# Large ribosomal subunit protein eL29 (RpL29), Drosophila melanogaster

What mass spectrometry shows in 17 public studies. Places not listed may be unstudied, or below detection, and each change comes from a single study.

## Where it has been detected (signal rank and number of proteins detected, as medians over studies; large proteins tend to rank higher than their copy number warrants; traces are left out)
testis: rank 460 of 5700 (1 study)
larva: rank 790 of 5000 (1 study)
S2 cells: rank 460 of 1400 (1 study)
S2 cells (Drosophila melanogaster with Cricket paralysis virus): rank 520 of 1400 (1 study)
male accessory gland: rank 550 of 1500 (1 study)
head: rank 1100 of 5300 (3 studies, 950 to 3700)
prepupa: rank 1400 of 6900 (1 study)
female reproductive tract: rank 720 of 1700 (1 study)
whole body: rank 1000 of 3100 (3 studies, 740 to 1100)
flight muscle: rank 900 of 2200 (1 study)
S2R+ cells: rank 1600 of 4200 (1 study)

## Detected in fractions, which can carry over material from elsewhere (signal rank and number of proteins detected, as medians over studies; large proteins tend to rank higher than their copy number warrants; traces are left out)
embryo, nucleus: rank 30 of 3600 (1 study)
L2-4 cells, membranes: rank 140 of 3900 (1 study)
L2-4 cells, soluble nuclear extract: rank 190 of 3800 (1 study)
L2-4 cells, final pellet: rank 180 of 3300 (1 study)
L2-4 cells, cytoplasm: rank 230 of 3300 (1 study)
S2 cells, lipid droplets: rank 270 of 4100 (1 study)
L2-4 cells, chromatin: rank 300 of 3400 (1 study)
Kc167 cells, nucleus: rank 560 of 3600 (1 study)

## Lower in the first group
P. entomophila infection (6 h) vs uninfected — dissected guts of adult male Drosophila melanogaster — 1.7× (n=5)
P. entomophila infection (16 h) vs uninfected — dissected guts of adult male Drosophila melanogaster — 2× (n=5)
P. entomophila infection (16 h) vs uninfected — dissected guts of adult female Drosophila melanogaster — 2.2× (n=5)

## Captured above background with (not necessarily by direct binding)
Golgi Mgat2-TurboID vs cytosolic V5-TurboID labeling — NeutrAvidin pull-downs of biotinylated proteins from fat body of Drosophila melanogaster larvae 6 h after wing imaginal disc ablation — 3× (n=3)
ER BirA*G3-ER vs cytosolic V5-TurboID labeling — NeutrAvidin pull-downs of biotinylated proteins from fat body of Drosophila melanogaster larvae 6 h after wing imaginal disc ablation — 2.5× (n=3)